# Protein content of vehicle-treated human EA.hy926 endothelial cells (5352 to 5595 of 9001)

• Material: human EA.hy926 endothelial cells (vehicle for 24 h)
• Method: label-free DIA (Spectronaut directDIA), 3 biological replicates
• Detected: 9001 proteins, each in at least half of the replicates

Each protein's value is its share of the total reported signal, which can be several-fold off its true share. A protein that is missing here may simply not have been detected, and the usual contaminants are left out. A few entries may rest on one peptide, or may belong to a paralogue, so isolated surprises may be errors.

rank,symbol,protein,abundance (ppm)
5352,REEP6,Receptor expression-enhancing protein 6,14
5353,PPP1R14B,Protein phosphatase 1 regulatory subunit 14B,14
5354,ECD,Protein ecdysoneless homolog,14
5355,ADGRL4,Adhesion G protein-coupled receptor L4,14
5356,INTS9,Integrator complex subunit 9,14
5357,TRAPPC11,Trafficking protein particle complex subunit 11,14
5358,OSBPL10,Oxysterol-binding protein-related protein 10,14
5359,WARS2,"Tryptophan--tRNA ligase, mitochondrial",14
5360,HPSE,Heparanase,14
5361,DCTN5,Dynactin subunit 5,14
5362,DPP4,Dipeptidyl peptidase 4,14
5363,PHF12,PHD finger protein 12,14
5364,TMEM259,Membralin,14
5365,PFN3,Profilin-3,14
5366,RAB30,Ras-related protein Rab-30,14
5367,SLC16A13,Monocarboxylate transporter 13,14
5368,POMP,Proteasome maturation protein,14
5369,A0A1U9X987,PRRC2A,14
5370,B3KML4,heparosan-N-sulfate-glucuronate 5-epimerase,14
5371,NEBL,Nebulette,14
5372,PGGT1B,Geranylgeranyl transferase type-1 subunit beta,14
5373,GALNT6,Polypeptide N-acetylgalactosaminyltransferase 6,14
5374,CYTH1,Cytohesin 1,14
5375,SFXN2,Sideroflexin-2,14
5376,SART3,"Spliceosome associated factor 3, U4/U6 recycling protein",13
5377,ZNF787,Zinc finger protein 787,13
5378,TBC1D8B,TBC1 domain family member 8B,13
5379,RBM4B,RNA-binding protein 4B,13
5380,PCDH10,Protocadherin-10,13
5381,CBLB,E3 ubiquitin-protein ligase CBL-B,13
5382,BRCA1,Breast cancer type 1 susceptibility protein,13
5383,PEAR1,Platelet endothelial aggregation receptor 1,13
5384,TFCP2,Alpha-globin transcription factor CP2,13
5385,CD82,CD82 antigen,13
5386,UBE2V2,Ubiquitin-conjugating enzyme E2 variant 2,13
5387,CCDC106,Coiled-coil domain-containing protein 106,13
5388,CERCAM,Inactive glycosyltransferase 25 family member 3,13
5389,ZBTB7A,Zinc finger and BTB domain-containing protein 7A,13
5390,RAI1,Retinoic acid-induced protein 1,13
5391,FBXO22,F-box only protein 22,13
5392,LPXN,Leupaxin,13
5393,TUBA3C/TUBA3D,Tubulin alpha-3C chain,13
5394,ULBP3,UL16-binding protein 3,13
5395,WBP4,WW domain-binding protein 4,13
5396,C4A/C4B,Complement C4-A,13
5397,PCCA,"Propionyl-CoA carboxylase alpha chain, mitochondrial",13
5398,PLD2,Phospholipase D2,13
5399,DIAPH3,Protein diaphanous homolog 3,13
5400,NCDN,Neurochondrin,13
5401,SMYD3,Histone-lysine N-methyltransferase SMYD3,13
5402,TMBIM6,Bax inhibitor 1,13
5403,RTKN,Rhotekin,13
5404,ECSIT,"Evolutionarily conserved signaling intermediate in Toll pathway, mitochondrial",13
5405,TMED3,Transmembrane emp24 domain-containing protein 3,13
5406,YIPF6,Protein YIPF6,13
5407,CAMSAP2,Calmodulin-regulated spectrin-associated protein 2,13
5408,ANKRD27,Ankyrin repeat domain-containing protein 27,13
5409,GFM2,"Ribosome-releasing factor 2, mitochondrial",13
5410,IP6K1,Inositol hexakisphosphate kinase 1,13
5411,TFE3,Transcription factor E3,13
5412,LTBP4,Latent-transforming growth factor beta-binding protein 4,13
5413,TLE1,Transducin-like enhancer protein 1,13
5414,AP5S1,AP-5 complex subunit sigma-1,13
5415,DCAF16,DDB1- and CUL4-associated factor 16,13
5416,KLC3,Kinesin light chain 3,13
5417,MED11,Mediator of RNA polymerase II transcription subunit 11,13
5418,MRPL40,Large ribosomal subunit protein mL40,13
5419,PEX3,Peroxisomal biogenesis factor 3,13
5420,PURB,Transcriptional regulator protein Pur-beta,13
5421,GSKIP,GSK3B-interacting protein,13
5422,ACSS2,"Acetyl-coenzyme A synthetase, cytoplasmic",13
5423,CENATAC,Centrosomal AT-AC splicing factor,13
5424,STARD7,"StAR-related lipid transfer protein 7, mitochondrial",13
5425,CRELD1,protein disulfide-isomerase,13
5426,PAM,Peptidyl-glycine alpha-amidating monooxygenase,13
5427,SAMD4B,Protein Smaug homolog 2,13
5428,FXYD5,FXYD domain-containing ion transport regulator 5,13
5429,TDP1,Tyrosyl-DNA phosphodiesterase 1,13
5430,PHF20,PHD finger protein 20,13
5431,B4DPY0,Glutathione peroxidase,13
5432,PNMA2,Paraneoplastic antigen Ma2,13
5433,POGK,Pogo transposable element with KRAB domain,13
5434,EIF4ENIF1,Eukaryotic translation initiation factor 4E transporter,13
5435,PATZ1,"POZ-, AT hook-, and zinc finger-containing protein 1",13
5436,DKFZp686I14200,Geranylgeranyl transferase type-2 subunit alpha,13
5437,PRDM11,PR/SET domain 11,13
5438,POLG2,"DNA polymerase gamma 2, accessory subunit",13
5439,RSBN1L,Lysine-specific demethylase RSBN1L,13
5440,IRF2BP2,Interferon regulatory factor 2-binding protein 2,13
5441,SURF1,Surfeit locus protein 1,13
5442,ID3,DNA-binding protein inhibitor ID-3,13
5443,Q7Z4F3,Caveolin,13
5444,PARS2,"Probable proline--tRNA ligase, mitochondrial",13
5445,SEMA3F,Semaphorin-3F,13
5446,PIGG,"GPI ethanolamine phosphate transferase 2, catalytic subunit",13
5447,DTNBP1,Dysbindin,13
5448,SSH3,Protein phosphatase Slingshot homolog 3,13
5449,FIS1,Mitochondrial fission 1 protein,13
5450,IAH1,Isoamyl acetate-hydrolyzing esterase 1 homolog,13
5451,LIMD1,LIM domain-containing protein 1,13
5452,RANBP9,Ran-binding protein 9,13
5453,CCT6B,T-complex protein 1 subunit zeta-2,13
5454,CIAO1,Probable cytosolic iron-sulfur protein assembly protein CIAO1,13
5455,SMG7,Nonsense-mediated mRNA decay factor,13
5456,CD93,Complement component C1q receptor,13
5457,SLC39A6,Zinc transporter ZIP6,13
5458,SAPCD2,Suppressor APC domain-containing protein 2,13
5459,Q2XSC7,Cellular tumor antigen p53,13
5460,USP34,Ubiquitin carboxyl-terminal hydrolase 34,13
5461,SPPL2B,Signal peptide peptidase-like 2B,13
5462,PNPLA4,Patatin-like phospholipase domain-containing protein 4,13
5463,BANP,Protein BANP,13
5464,BRAP,BRCA1-associated protein,13
5465,FKRP,Ribitol 5-phosphate transferase FKRP,13
5466,CEPT1,Choline/ethanolaminephosphotransferase 1,13
5467,ISG20L2,Interferon-stimulated 20 kDa exonuclease-like 2,13
5468,MACO1,Macoilin,13
5469,ZNF668,Zinc finger protein 668,13
5470,PLEKHA1,Pleckstrin homology domain-containing family A member 1,13
5471,BSDC1,BSD domain-containing protein 1,13
5472,GSPT2,Eukaryotic peptide chain release factor GTP-binding subunit ERF3B,13
5473,RAPGEF6,Rap guanine nucleotide exchange factor 6,13
5474,SLC39A10,Zinc transporter ZIP10,13
5475,APH1B,Gamma-secretase subunit APH-1B,13
5476,BLM,RecQ-like DNA helicase BLM,13
5477,TRIM4,E3 ubiquitin-protein ligase TRIM4,13
5478,RSPRY1,RING finger and SPRY domain-containing protein 1,13
5479,TMEM35A,Novel acetylcholine receptor chaperone,13
5480,EGLN1,Egl nine homolog 1,13
5481,CDK16,Cyclin-dependent kinase 16,13
5482,WDR7,WD repeat-containing protein 7,13
5483,UPP1,Uridine phosphorylase 1,13
5484,PANK4,4'-phosphopantetheine phosphatase,13
5485,FSAF1,40S small subunit processome assembly factor 1,13
5486,FCHSD1,F-BAR and double SH3 domains protein 1,13
5487,TIE1,Tyrosine-protein kinase receptor Tie-1,13
5488,VMP1,Vacuole membrane protein 1,13
5489,FBRS,Fibrosin,13
5490,CLEC16A,Protein CLEC16A,13
5491,SGPP1,Sphingosine-1-phosphate phosphatase 1,13
5492,C2orf49,Ashwin,13
5493,AMIGO2,Amphoterin-induced protein 2,13
5494,CUEDC2,CUE domain-containing protein 2,13
5495,VARS2,"Valine--tRNA ligase, mitochondrial",13
5496,B7Z481,"cDNA FLJ54018, highly similar to PDZ and LIM domain protein 5",13
5497,SLC2A1,"Solute carrier family 2, facilitated glucose transporter member 1",13
5498,RIN2,Ras and Rab interactor 2,13
5499,C7orf25,UPF0415 protein C7orf25,13
5500,CNOT8,CCR4-NOT transcription complex subunit 8,13
5501,PLEKHM2,Pleckstrin homology domain-containing family M member 2,13
5502,CCNT2,Cyclin-T2,13
5503,TRAF6,TNF receptor-associated factor 6,13
5504,OFD1,Centriole and centriolar satellite protein OFD1,13
5505,SOS1,Son of sevenless homolog 1,13
5506,HAUS3,HAUS augmin-like complex subunit 3,13
5507,ZEB1,Zinc finger E-box-binding homeobox 1,13
5508,PPP3CC,Serine/threonine-protein phosphatase 2B catalytic subunit gamma isoform,13
5509,PKMYT1,Membrane-associated tyrosine- and threonine-specific cdc2-inhibitory kinase,13
5510,THG1L,Probable tRNA(His) guanylyltransferase,13
5511,TSPAN15,Tetraspanin-15,13
5512,LMF2,Lipase maturation factor 2,13
5513,NHSL2,NHS-like protein 2,13
5514,LDOC1,Protein LDOC1,13
5515,TDP2,Tyrosyl-DNA phosphodiesterase 2,13
5516,AKAP10,"A-kinase anchor protein 10, mitochondrial",13
5517,OTULIN,Ubiquitin thioesterase otulin,13
5518,ADRB2,Beta-2 adrenergic receptor,12
5519,DEF8,Differentially expressed in FDCP 8 homolog,12
5520,CORO6,Coronin-6,12
5521,TRMU,Mitochondrial tRNA-specific 2-thiouridylase 1,12
5522,SNX7,Sorting nexin-7,12
5523,DDX52,Probable ATP-dependent RNA helicase DDX52,12
5524,BRCC3,Lys-63-specific deubiquitinase BRCC36,12
5525,DNAJC14,DnaJ homolog subfamily C member 14,12
5526,GPR107,Protein GPR107,12
5527,PDLIM3,PDZ and LIM domain protein 3,12
5528,FGFR1OP2,FGFR1 oncogene partner 2,12
5529,IFT140,Intraflagellar transport protein 140 homolog,12
5530,MED19,Mediator of RNA polymerase II transcription subunit 19,12
5531,TAF9B,Transcription initiation factor TFIID subunit 9B,12
5532,GASK1B,Golgi-associated kinase 1B,12
5533,SPARC,SPARC,12
5534,TTC21A,Tetratricopeptide repeat protein 21A,12
5535,SYS1,Protein SYS1 homolog,12
5536,ICE1,Little elongation complex subunit 1,12
5537,DENND4C,DENN domain-containing protein 4C,12
5538,STK11IP,Serine/threonine-protein kinase 11-interacting protein,12
5539,ANAPC16,Anaphase-promoting complex subunit 16,12
5540,SLX4IP,Protein SLX4IP,12
5541,COL4A1,Collagen alpha-1(IV) chain,12
5542,NT5C,"5'(3')-deoxyribonucleotidase, cytosolic type",12
5543,ZFYVE26,Zinc finger FYVE domain-containing protein 26,12
5544,MTMR12,Myotubularin-related protein 12,12
5545,TAF3,Transcription initiation factor TFIID subunit 3,12
5546,NEPRO,Nucleolus and neural progenitor protein,12
5547,UBASH3B,Ubiquitin-associated and SH3 domain-containing protein B,12
5548,EFR3A,Protein EFR3 homolog A,12
5549,SPAM1,Hyaluronidase PH-20,12
5550,CGAS,Cyclic GMP-AMP synthase,12
5551,CASP6,Caspase-6,12
5552,AFTPH,Aftiphilin,12
5553,NARF,Nuclear prelamin A recognition factor,12
5554,BTD,Biotinidase,12
5555,POU2F1,"POU domain, class 2, transcription factor 1",12
5556,GIMAP1,GTPase IMAP family member 1,12
5557,UCK1,Uridine-cytidine kinase 1,12
5558,MTMR9,Myotubularin-related protein 9,12
5559,AKT2,RAC-beta serine/threonine-protein kinase,12
5560,GPT2,Alanine aminotransferase 2,12
5561,DTL,Denticleless protein homolog,12
5562,EEF1AKMT2,EEF1A lysine methyltransferase 2,12
5563,PIP4K2B,Phosphatidylinositol 5-phosphate 4-kinase type-2 beta,12
5564,KDM1B,Lysine-specific histone demethylase 2,12
5565,SNX8,Sorting nexin-8,12
5566,B3KY79,"Keratin, type II cytoskeletal 7",12
5567,EPDR1,Mammalian ependymin-related protein 1,12
5568,FADD,FAS-associated death domain protein,12
5569,PMF1,Polyamine-modulated factor 1,12
5570,C19orf25,UPF0449 protein C19orf25,12
5571,DEGS1,Sphingolipid delta(4)-desaturase DES1,12
5572,CKS2,Cyclin-dependent kinases regulatory subunit 2,12
5573,ZNF579,Zinc finger protein 579,12
5574,POLR3E,DNA-directed RNA polymerase III subunit RPC5,12
5575,TRPC4AP,Short transient receptor potential channel 4-associated protein,12
5576,ZEB2,Zinc finger E-box-binding homeobox 2,12
5577,FOXC2,Forkhead box protein C2,12
5578,B3GNT2,"N-acetyllactosaminide beta-1,3-N-acetylglucosaminyltransferase 2",12
5579,PEX1,Peroxisomal ATPase PEX1,12
5580,EXD2,Exonuclease 3'-5' domain-containing protein 2,12
5581,ODF2,Outer dense fiber protein 2,12
5582,EVA1A,Protein eva-1 homolog A,12
5583,WASF3,Actin-binding protein WASF3,12
5584,ZNF281,Zinc finger protein 281,12
5585,RSAD1,"Radical S-adenosyl methionine domain-containing protein 1, mitochondrial",12
5586,CLMN,Calmin,12
5587,ING5/ING4,Inhibitor of growth protein 5,12
5588,MAGEA6,Melanoma-associated antigen 6,12
5589,LENG8,Leukocyte receptor cluster member 8,12
5590,SLC25A16,Solute carrier family 25 member 16,12
5591,PDCD1LG2,Programmed cell death 1 ligand 2,12
5592,HRH1,Histamine H1 receptor,12
5593,OXR1,Oxidation resistance protein 1,12
5594,PTER,N-acetyltaurine hydrolase,12
5595,CHCHD10,"Coiled-coil-helix-coiled-coil-helix domain-containing protein 10, mitochondrial",12